**CAR 11:0**

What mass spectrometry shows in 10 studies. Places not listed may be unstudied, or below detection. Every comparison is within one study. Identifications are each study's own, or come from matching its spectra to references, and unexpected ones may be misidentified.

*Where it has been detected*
- blood plasma (Homo sapiens)  4 studies
- blood serum (Homo sapiens)  3 studies
- embryo (Danio rerio)  1 study
- BT-474 cells (Homo sapiens)  1 study
- CAL-120 cells (Homo sapiens)  1 study
- HCC1806 cells (Homo sapiens)  1 study
- Hs 578T cells (Homo sapiens)  1 study
- MCF7 cells (Homo sapiens)  1 study
- MDA-MB-231 cells (Homo sapiens)  1 study
- MDA-MB-468 cells (Homo sapiens)  1 study
- SUM159PT cells (Homo sapiens)  1 study
- urine (Homo sapiens)  1 study
- liver (Macaca fascicularis)  1 study
- hepatic portal vein serum (Macaca fascicularis)  1 study
- blood plasma (Mus musculus)  1 study
- brain (Mus musculus)  1 study
- heart (Mus musculus)  1 study
- liver (Mus musculus)  1 study
- hippocampus (Rattus norvegicus)  1 study
- gastrocnemius muscle (Rattus norvegicus)  1 study
- heart (Rattus norvegicus)  1 study
- kidney (Rattus norvegicus)  1 study
- lung (Rattus norvegicus)  1 study
- liver (Rattus norvegicus)  1 study
- brown adipose tissue (Rattus norvegicus)  1 study
- white adipose tissue (Rattus norvegicus)  1 study

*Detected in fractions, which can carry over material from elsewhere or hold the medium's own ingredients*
- BT-474 cells, culture medium (Homo sapiens)  1 study

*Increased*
- Fasnall (1 h) vs control, in liver of adult female NSG mice: 4.2× (n=3)
- Fasnall (6 h) vs control, in liver of adult female NSG mice: 5.4× (n=3)
- Alport syndrome vs diabetic kidney disease, in urine of adult human donors: 1.8× (n=15)

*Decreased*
- 40 uM Fasnall vs untreated, in human BT-474 breast cancer cells (intracellular metabolites): 2.2× (n=3)
- diabetic kidney disease vs healthy control, in urine of adult human donors: 3× (n=15)